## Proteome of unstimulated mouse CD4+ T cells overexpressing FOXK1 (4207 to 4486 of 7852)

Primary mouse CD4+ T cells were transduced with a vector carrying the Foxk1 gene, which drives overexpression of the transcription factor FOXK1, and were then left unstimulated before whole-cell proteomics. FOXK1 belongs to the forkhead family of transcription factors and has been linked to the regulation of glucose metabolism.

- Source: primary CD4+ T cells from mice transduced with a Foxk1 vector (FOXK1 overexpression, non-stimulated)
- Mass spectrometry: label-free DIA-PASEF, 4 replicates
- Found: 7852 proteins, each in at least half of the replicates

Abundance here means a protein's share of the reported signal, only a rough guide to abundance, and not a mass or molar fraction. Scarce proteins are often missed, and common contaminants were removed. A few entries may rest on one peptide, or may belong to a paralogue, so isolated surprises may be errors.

| Rank | Gene | Description | Share (ppm) |
| --- | --- | --- | --- |
| 4207 | Cers4 | Ceramide synthase 4 | 27 |
| 4208 | Selenok | Selenoprotein K | 27 |
| 4209 | Hbb-bh1 | Hemoglobin subunit beta-H1 | 27 |
| 4210 | Ly75 | Lymphocyte antigen 75 | 27 |
| 4211 | Ppm1f | Protein phosphatase 1F | 27 |
| 4212 | Abhd6 | Monoacylglycerol lipase ABHD6 | 27 |
| 4213 | Rilpl2 | RILP-like protein 2 | 27 |
| 4214 | Usp48 | ubiquitinyl hydrolase 1 | 27 |
| 4215 | Rmnd5a | E3 ubiquitin-protein ligase RMND5A | 27 |
| 4216 | Gla | Alpha-galactosidase A | 27 |
| 4217 | Zzef1 | Zinc finger, ZZ-type with EF hand domain 1 | 27 |
| 4218 | Abhd17b | Alpha/beta hydrolase domain-containing protein 17B | 27 |
| 4219 | Vps26c | Vacuolar protein sorting-associated protein 26C | 27 |
| 4220 | Arhgef7 | Rho guanine nucleotide exchange factor (GEF7) | 27 |
| 4221 | Pcm1 | Pericentriolar material 1 protein | 27 |
| 4222 | Ei24 | Etoposide-induced protein 2.4 | 27 |
| 4223 | Csnk1g3 | non-specific serine/threonine protein kinase | 27 |
| 4224 | Ldb1 | LIM domain-binding protein 1 | 27 |
| 4225 | Eef2k | Eukaryotic elongation factor 2 kinase | 27 |
| 4226 | Cxcr4 | C-X-C chemokine receptor type 4 | 27 |
| 4227 | Ggps1 | Geranylgeranyl pyrophosphate synthase | 27 |
| 4228 | Cog2 | Conserved oligomeric Golgi complex subunit 2 | 27 |
| 4229 | Txndc9 | Thioredoxin domain-containing protein 9 | 27 |
| 4230 | Sytl1 | Synaptotagmin-like 1 | 27 |
| 4231 | Mllt3 | Protein AF-9 | 27 |
| 4232 | Cbll1 | RING-type E3 ubiquitin transferase | 27 |
| 4233 | Rbm19 | Probable RNA-binding protein 19 | 27 |
| 4234 | Cog3 | Conserved oligomeric Golgi complex subunit 3 | 27 |
| 4235 | Mad2l1bp | MAD2L1-binding protein | 27 |
| 4236 | Arhgap17 | Rho GTPase-activating protein 17 | 27 |
| 4237 | Actr5 | Actin-related protein 5 | 27 |
| 4238 | Ppp2r2d | Serine/threonine-protein phosphatase 2A 55 kDa regulatory subunit B delta isoform | 27 |
| 4239 | Nabp1 | SOSS complex subunit B2 | 27 |
| 4240 | Dtd2 | D-aminoacyl-tRNA deacylase 2 | 27 |
| 4241 | Pklr | Pyruvate kinase | 27 |
| 4242 | Chmp5 | Charged multivesicular body protein 5 | 27 |
| 4243 | Ptpn9 | Tyrosine-protein phosphatase non-receptor type 9 | 27 |
| 4244 | Smarcad1 | SWI/SNF-related matrix-associated actin-dependent regulator of chromatin subfamily A containing DEAD/H box 1 | 27 |
| 4245 | Mrgbp | MRG/MORF4L-binding protein | 27 |
| 4246 | Pik3r4 | Phosphoinositide 3-kinase regulatory subunit 4 | 27 |
| 4247 | Lrrc57 | Leucine-rich repeat-containing protein 57 | 27 |
| 4248 | Flot1 | Flotillin-1 | 27 |
| 4249 | Arrdc1 | Arrestin domain-containing protein 1 | 27 |
| 4250 | Gm7879 | Peptidyl-prolyl cis-trans isomerase | 27 |
| 4251 | Slfn2 | Schlafen family member 2 | 27 |
| 4252 | Fbxl8 | F-box/LRR-repeat protein 8 | 27 |
| 4253 | Agpat5 | 1-acyl-sn-glycerol-3-phosphate acyltransferase epsilon | 27 |
| 4254 | Ypel5 | Protein yippee-like 5 | 27 |
| 4255 | Spg7 | Mitochondrial inner membrane m-AAA protease component paraplegin | 27 |
| 4256 | Gtf2h3 | General transcription factor IIH subunit 3 | 27 |
| 4257 | Yif1a | Protein YIF1A | 27 |
| 4258 | Ell | RNA polymerase II elongation factor ELL | 27 |
| 4259 | Sigmar1 | Sigma non-opioid intracellular receptor 1 | 27 |
| 4260 | Saal1 | Protein SAAL1 | 27 |
| 4261 | Ufsp2 | Ufm1-specific protease 2 | 27 |
| 4262 | Zfp871 | Zinc finger protein 871 | 27 |
| 4263 | Ccnq | Cyclin-Q | 27 |
| 4264 | Ube2o | (E3-independent) E2 ubiquitin-conjugating enzyme UBE2O | 27 |
| 4265 | Gtf3c4 | General transcription factor 3C polypeptide 4 | 27 |
| 4266 | Coq5 | 2-methoxy-6-polyprenyl-1,4-benzoquinol methylase, mitochondrial | 27 |
| 4267 | Mios | GATOR2 complex protein MIOS | 27 |
| 4268 | Pisd | Phosphatidylserine decarboxylase proenzyme, mitochondrial | 27 |
| 4269 | Ythdc2 | 3'-5' RNA helicase YTHDC2 | 26 |
| 4270 | Cog1 | Conserved oligomeric Golgi complex subunit 1 | 26 |
| 4271 | Atp5pf | ATP synthase peripheral stalk subunit F6, mitochondrial | 26 |
| 4272 | Rrp36 | rRNA biogenesis protein RRP36 | 26 |
| 4273 | Neil3 | Endonuclease 8-like 3 | 26 |
| 4274 | Mettl6 | tRNA N(3)-cytidine methyltransferase METTL6 | 26 |
| 4275 | Cwf19l2 | CWF19-like protein 2 | 26 |
| 4276 | Med25 | Mediator of RNA polymerase II transcription subunit 25 | 26 |
| 4277 | Gns | N-acetylglucosamine-6-sulfatase | 26 |
| 4278 | Dsn1 | Kinetochore-associated protein DSN1 homolog | 26 |
| 4279 | Foxred1 | FAD-dependent oxidoreductase domain-containing protein 1 | 26 |
| 4280 | Kif14 | Kinesin-like protein KIF14 | 26 |
| 4281 | Cetn3 | Centrin-3 | 26 |
| 4282 | Kdm5c | Lysine-specific demethylase 5C | 26 |
| 4283 | Hook1 | Protein Hook homolog 1 | 26 |
| 4284 | Zfpl1 | Zinc finger protein-like 1 | 26 |
| 4285 | Fas | Tumor necrosis factor receptor superfamily member 6 | 26 |
| 4286 | Ntmt1 | N-terminal Xaa-Pro-Lys N-methyltransferase 1 | 26 |
| 4287 | Rsbn1 | Lysine-specific demethylase 9 | 26 |
| 4288 | Vkorc1l1 | Vitamin K epoxide reductase complex subunit 1-like protein 1 | 26 |
| 4289 | Myh10 | Myosin-10 | 26 |
| 4290 | Polr2i | DNA-directed RNA polymerase II subunit RPB9 | 26 |
| 4291 | Ess2 | Splicing factor ESS-2 homolog | 26 |
| 4292 | Fdx2 | Ferredoxin-2, mitochondrial | 26 |
| 4293 | Acad8 | Acyl-Coenzyme A dehydrogenase family, member 8 | 26 |
| 4294 | Rpusd1 | RNA pseudouridylate synthase domain-containing protein 1 | 26 |
| 4295 | Mrpl30 | Large ribosomal subunit protein uL30m | 26 |
| 4296 | Taco1 | Translational activator of cytochrome c oxidase 1 | 26 |
| 4297 | Kansl1 | KAT8 regulatory NSL complex subunit 1 | 26 |
| 4298 | Rpp38 | Ribonuclease P/MRP 38 subunit | 26 |
| 4299 | Hycc1 | Hyccin | 26 |
| 4300 | Setd7 | Histone-lysine N-methyltransferase SETD7 | 26 |
| 4301 | Washc1 | WASH complex subunit 1 | 26 |
| 4302 | Rnaseh1 | Ribonuclease H1 | 26 |
| 4303 | Plin2 | Perilipin-2 | 26 |
| 4304 | Ints14 | Integrator complex subunit 14 | 26 |
| 4305 | Gaa | Lysosomal alpha-glucosidase | 26 |
| 4306 | Ggact | Gamma-glutamylaminecyclotransferase | 26 |
| 4307 | Zmym2 | Zinc finger MYM-type protein 2 | 26 |
| 4308 | Ube2f | NEDD8-conjugating enzyme UBE2F | 26 |
| 4309 | Rnf7 | RING-box protein 2 | 26 |
| 4310 | Inf2 | Inverted formin, FH2 and WH2 domain containing | 26 |
| 4311 | Flad1 | FAD synthase | 26 |
| 4312 | Pdlim5 | PDZ and LIM domain protein 5 | 26 |
| 4313 | Slc12a4 | Solute carrier family 12 member 4 | 26 |
| 4314 | Fra10ac1 | Protein FRA10AC1 homolog | 26 |
| 4315 | Aup1 | Lipid droplet-regulating VLDL assembly factor AUP1 | 26 |
| 4316 | Kif20b | Kinesin-like protein KIF20B | 26 |
| 4317 | Ccdc59 | Thyroid transcription factor 1-associated protein 26 | 26 |
| 4318 | Q9CWU4 | UPF0690 protein C1orf52 homolog | 26 |
| 4319 | Nceh1 | Neutral cholesterol ester hydrolase 1 | 26 |
| 4320 | Kdm4b | Lysine-specific demethylase 4B | 26 |
| 4321 | Khnyn | Protein KHNYN | 26 |
| 4322 | Nsl1 | NSL1, MIS12 kinetochore complex component | 26 |
| 4323 | Tmem41b | Transmembrane protein 41B | 26 |
| 4324 | Paxip1 | PAX-interacting protein 1 | 26 |
| 4325 | Aldh7a1 | Alpha-aminoadipic semialdehyde dehydrogenase | 26 |
| 4326 | Taf1 | Transcription initiation factor TFIID subunit 1 | 26 |
| 4327 | Vkorc1 | Vitamin K epoxide reductase complex subunit 1 | 26 |
| 4328 | Zfp953 | Zinc finger protein 953 | 26 |
| 4329 | Kifbp | KIF-binding protein | 26 |
| 4330 | Tango2 | Transport and Golgi organization 2 homolog | 26 |
| 4331 | Tasor | Protein TASOR | 26 |
| 4332 | Mrps18a | Large ribosomal subunit protein mL66 | 26 |
| 4333 | Sesn3 | Sestrin-3 | 26 |
| 4334 | Mpi | Mannose-6-phosphate isomerase | 26 |
| 4335 | Sorl1 | Sortilin-related receptor | 26 |
| 4336 | Cnot7 | CCR4-NOT transcription complex subunit 7 | 26 |
| 4337 | Mapk8 | Stress-activated protein kinase JNK | 26 |
| 4338 | Arnt | Aryl hydrocarbon receptor nuclear translocator | 26 |
| 4339 | Mgat2 | Alpha-1,6-mannosyl-glycoprotein 2-beta-N-acetylglucosaminyltransferase | 26 |
| 4340 | Trappc8 | Trafficking protein particle complex 8 | 25 |
| 4341 | Znhit6 | Box C/D snoRNA protein 1 | 25 |
| 4342 | Ccnh | Cyclin-H | 25 |
| 4343 | Kdm4c | Lysine-specific demethylase 4C | 25 |
| 4344 | Tecpr1 | Tectonin beta-propeller repeat-containing protein 1 | 25 |
| 4345 | Slc66a3 | Solute carrier family 66 member 3 | 25 |
| 4346 | Vrk2 | Serine/threonine-protein kinase VRK2 | 25 |
| 4347 | Custos | Protein CUSTOS | 25 |
| 4348 | Trim14 | Tripartite motif-containing protein 14 | 25 |
| 4349 | Med17 | Mediator of RNA polymerase II transcription subunit 17 | 25 |
| 4350 | Sdf2 | Stromal cell-derived factor 2 | 25 |
| 4351 | Fxyd5 | FXYD domain-containing ion transport regulator 5 | 25 |
| 4352 | Exog | Nuclease EXOG, mitochondrial | 25 |
| 4353 | Tbc1d22b | TBC1 domain family, member 22B | 25 |
| 4354 | Gtf2h4 | General transcription factor IIH subunit 4 | 25 |
| 4355 | Lrch3 | DISP complex protein LRCH3 | 25 |
| 4356 | Vma21 | Vacuolar ATPase assembly integral membrane protein Vma21 | 25 |
| 4357 | Smim8 | Small integral membrane protein 8 | 25 |
| 4358 | Alkbh6 | Probable RNA/DNA demethylase ALKBH6 | 25 |
| 4359 | Phf14 | PHD finger protein 14 | 25 |
| 4360 | Fbxo22 | F-box only protein 22 | 25 |
| 4361 | Coq7 | NADPH-dependent 3-demethoxyubiquinone 3-hydroxylase, mitochondrial | 25 |
| 4362 | Ralgapb | Ral GTPase activating protein, beta subunit (non-catalytic) | 25 |
| 4363 | Ppp1r12c | Protein phosphatase 1 regulatory subunit 12C | 25 |
| 4364 | Gata3 | Trans-acting T-cell-specific transcription factor GATA-3 | 25 |
| 4365 | Ctu1 | Cytoplasmic tRNA 2-thiolation protein 1 | 25 |
| 4366 | Maea | E3 ubiquitin-protein transferase MAEA | 25 |
| 4367 | Rad51 | DNA repair protein RAD51 homolog 1 | 25 |
| 4368 | Sephs2 | Selenide, water dikinase 2 | 25 |
| 4369 | Daxx | Death domain-associated protein 6 | 25 |
| 4370 | Tax1bp1 | Tax1-binding protein 1 homolog | 25 |
| 4371 | Trmt11 | tRNA (guanine(10)-N(2))-methyltransferase TRMT11 | 25 |
| 4372 | Tdrd3 | Tudor domain-containing protein 3 | 25 |
| 4373 | Dennd4b | DENN domain-containing protein 4B | 25 |
| 4374 | Gzmc | Granzyme C | 25 |
| 4375 | Irf2bpl | Probable E3 ubiquitin-protein ligase IRF2BPL | 25 |
| 4376 | Actr1b | Beta-centractin | 25 |
| 4377 | Rbms1 | RNA binding motif, single stranded interacting protein 1 | 25 |
| 4378 | 1110059E24Rik | RIKEN cDNA 1110059E24 gene | 25 |
| 4379 | Ccnl1 | Cyclin-L1 | 25 |
| 4380 | Rsbn1l | Round spermatid basic protein 1-like | 25 |
| 4381 | Soat2 | Sterol O-acyltransferase 2 | 25 |
| 4382 | Fbxo6 | F-box only protein 6 | 25 |
| 4383 | Stard7 | StAR-related lipid transfer protein 7, mitochondrial | 25 |
| 4384 | Acss2 | Acetyl-coenzyme A synthetase, cytoplasmic | 25 |
| 4385 | Mettl3 | Methyltransferase like 3 | 25 |
| 4386 | Trim12c | Tripartite motif-containing 12C | 25 |
| 4387 | Q8K039 | Uncharacterized protein KIAA1143 homolog | 25 |
| 4388 | Rps6ka4 | Ribosomal protein S6 kinase alpha-4 | 25 |
| 4389 | Zfc3h1 | Zinc finger, C3H1-type containing | 25 |
| 4390 | Jade2 | E3 ubiquitin-protein ligase Jade-2 | 25 |
| 4391 | Ehd2 | EH domain-containing protein 2 | 25 |
| 4392 | Trp53i11 | Tumor protein p53-inducible protein 11 | 25 |
| 4393 | Slfn9 | Schlafen family member 9 | 25 |
| 4394 | Lemd3 | Inner nuclear membrane protein Man1 | 25 |
| 4395 | Ccr7 | C-C chemokine receptor type 7 | 25 |
| 4396 | Cyb5r4 | Cytochrome b5 reductase 4 | 25 |
| 4397 | Brd9 | Bromodomain-containing protein 9 | 25 |
| 4398 | Abhd10 | Palmitoyl-protein thioesterase ABHD10, mitochondrial | 25 |
| 4399 | Cdyl | Chromodomain Y-like protein | 25 |
| 4400 | Timmdc1 | Complex I assembly factor TIMMDC1, mitochondrial | 25 |
| 4401 | Osbpl9 | Oxysterol-binding protein-related protein 9 | 25 |
| 4402 | Lancl2 | LanC-like protein 2 | 25 |
| 4403 | Spty2d1 | Protein SPT2 homolog | 25 |
| 4404 | Leng1 | Leukocyte receptor cluster member 1 homolog | 25 |
| 4405 | Cog4 | Conserved oligomeric Golgi complex subunit 4 | 25 |
| 4406 | Senp7 | Sentrin-specific protease 7 | 25 |
| 4407 | Aldh1b1 | Aldehyde dehydrogenase X, mitochondrial | 25 |
| 4408 | Zfp82 | Zinc finger protein 82 | 25 |
| 4409 | Rnf31 | E3 ubiquitin-protein ligase RNF31 | 25 |
| 4410 | Tnfaip8l1 | Tumor necrosis factor alpha-induced protein 8-like protein 1 | 25 |
| 4411 | Slc6a6 | Sodium- and chloride-dependent taurine transporter | 25 |
| 4412 | Rbm12b2 | RNA-binding protein 12B-B | 25 |
| 4413 | Abitram | Protein Abitram | 25 |
| 4414 | Ascc3 | Activating signal cointegrator 1 complex subunit 3 | 25 |
| 4415 | Limk2 | LIM domain kinase 2 | 25 |
| 4416 | Cpt1a | Carnitine O-palmitoyltransferase 1, liver isoform | 25 |
| 4417 | Kdm5b | Lysine-specific demethylase 5B | 25 |
| 4418 | Zcrb1 | Zinc finger CCHC-type and RNA-binding motif-containing protein 1 | 25 |
| 4419 | Tcf25 | Ribosome quality control complex subunit TCF25 | 25 |
| 4420 | Pank2 | Pantothenate kinase 2, mitochondrial | 25 |
| 4421 | Marchf5 | E3 ubiquitin-protein ligase MARCHF5 | 25 |
| 4422 | Nubpl | Iron-sulfur cluster transfer protein NUBPL | 25 |
| 4423 | Nme7 | Nucleoside diphosphate kinase homolog 7 | 25 |
| 4424 | Ncdn | Neurochondrin | 25 |
| 4425 | Nsun4 | 5-cytosine rRNA methyltransferase NSUN4 | 25 |
| 4426 | Mau2 | MAU2 chromatid cohesion factor homolog | 25 |
| 4427 | Ecsit | Evolutionarily conserved signaling intermediate in Toll pathway, mitochondrial | 25 |
| 4428 | Rab24 | Ras-related protein Rab-24 | 25 |
| 4429 | Dffb | DNA fragmentation factor subunit beta | 25 |
| 4430 | Zng1 | Zinc-regulated GTPase metalloprotein activator 1 | 25 |
| 4431 | Tmem71 | Transmembrane protein 71 | 24 |
| 4432 | Parp2 | Poly [ADP-ribose] polymerase 2 | 24 |
| 4433 | Ptar1 | Protein prenyltransferase alpha subunit repeat containing 1 | 24 |
| 4434 | Scfd2 | Sec1 family domain-containing protein 2 | 24 |
| 4435 | Fdx1 | Adrenodoxin, mitochondrial | 24 |
| 4436 | Dhx35 | RNA helicase | 24 |
| 4437 | Atxn3 | Ataxin-3 | 24 |
| 4438 | Vps28 | Vacuolar protein sorting-associated protein 28 homolog | 24 |
| 4439 | Tbc1d13 | TBC1 domain family member 13 | 24 |
| 4440 | Syne1 | Spectrin repeat containing, nuclear envelope 1 | 24 |
| 4441 | Chid1 | Chitinase domain-containing protein 1 | 24 |
| 4442 | Sec24a | Protein transport protein Sec24A | 24 |
| 4443 | Tent4b | Terminal nucleotidyltransferase 4B | 24 |
| 4444 | F13a1 | Coagulation factor XIII A chain | 24 |
| 4445 | Cutc | Copper homeostasis protein cutC homolog | 24 |
| 4446 | Pecr | Peroxisomal trans-2-enoyl-CoA reductase | 24 |
| 4447 | Kdm2b | Lysine-specific demethylase 2B | 24 |
| 4448 | Sgpp1 | Sphingosine-1-phosphate phosphatase 1 | 24 |
| 4449 | Arfgef2 | Brefeldin A-inhibited guanine nucleotide-exchange protein 2 | 24 |
| 4450 | Usp34 | Ubiquitin carboxyl-terminal hydrolase 34 | 24 |
| 4451 | Brca1 | Breast cancer type 1 susceptibility protein homolog | 24 |
| 4452 | Melk | Maternal embryonic leucine zipper kinase | 24 |
| 4453 | Brat1 | Integrator complex assembly factor BRAT1 | 24 |
| 4454 | Gtf3c3 | General transcription factor IIIC, polypeptide 3 | 24 |
| 4455 | Sde2 | Splicing regulator SDE2 | 24 |
| 4456 | Rapgef6 | Rap guanine nucleotide exchange factor (GEF) 6 | 24 |
| 4457 | Med6 | Mediator of RNA polymerase II transcription subunit 6 | 24 |
| 4458 | Nom1 | Nucleolar MIF4G domain-containing protein 1 | 24 |
| 4459 | Nat9 | Alpha/beta-tubulin-N-acetyltransferase 9 | 24 |
| 4460 | Syap1 | Synapse-associated protein 1 | 24 |
| 4461 | Crot | Peroxisomal carnitine O-octanoyltransferase | 24 |
| 4462 | Taf5l | TAF5-like RNA polymerase II p300/CBP-associated factor-associated factor 65 kDa subunit 5L | 24 |
| 4463 | Isca2 | Iron-sulfur cluster assembly 2 homolog, mitochondrial | 24 |
| 4464 | Cd37 | Leukocyte antigen CD37 | 24 |
| 4465 | Tmem87a | Transmembrane protein 87A | 24 |
| 4466 | Thada | tRNA (32-2'-O)-methyltransferase regulator THADA | 24 |
| 4467 | Mon1b | Vacuolar fusion protein MON1 homolog B | 24 |
| 4468 | Rab19 | Ras-related protein Rab-19 | 24 |
| 4469 | Polr1a | DNA-directed RNA polymerase I subunit RPA1 | 24 |
| 4470 | Entpd5 | Ectonucleoside triphosphate diphosphohydrolase 5 | 24 |
| 4471 | Dpp8 | Dipeptidyl peptidase 8 | 24 |
| 4472 | Smim20 | Small integral membrane protein 20 | 24 |
| 4473 | Ube2g2 | Ubiquitin-conjugating enzyme E2 G2 | 24 |
| 4474 | Tle4 | Transducin-like enhancer protein 4 | 24 |
| 4475 | Champ1 | Chromosome alignment-maintaining phosphoprotein 1 | 24 |
| 4476 | Isg20 | Interferon-stimulated gene 20 kDa protein | 24 |
| 4477 | Ep400 | E1A-binding protein p400 | 24 |
| 4478 | Mvb12a | Multivesicular body subunit 12A | 24 |
| 4479 | Ccnl2 | Cyclin-L2 | 24 |
| 4480 | Exoc3 | Exocyst complex component 3 | 24 |
| 4481 | Arid1b | AT-rich interactive domain-containing protein 1B | 24 |
| 4482 | Slc38a1 | Sodium-coupled neutral amino acid symporter 1 | 24 |
| 4483 | Med15 | Mediator of RNA polymerase II transcription subunit 15 | 24 |
| 4484 | St14 | Suppressor of tumorigenicity 14 protein homolog | 24 |
| 4485 | Znf800 | Zinc finger protein 800 | 24 |
| 4486 | Coq3 | Ubiquinone biosynthesis O-methyltransferase, mitochondrial | 24 |